## Os12g0244100 protein (Os12g0244100), Oryza sativa

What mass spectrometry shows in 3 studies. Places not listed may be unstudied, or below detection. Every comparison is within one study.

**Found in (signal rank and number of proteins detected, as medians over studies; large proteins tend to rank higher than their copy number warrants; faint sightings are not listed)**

seedling — rank 77 of 4200 (1 study)
leaf (Oryza sativa with Schizotetranychus oryzae) — rank 110 of 510 (1 study)

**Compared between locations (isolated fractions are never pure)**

seed vs leaf, in Oryza sativa: 19-fold higher (n=3)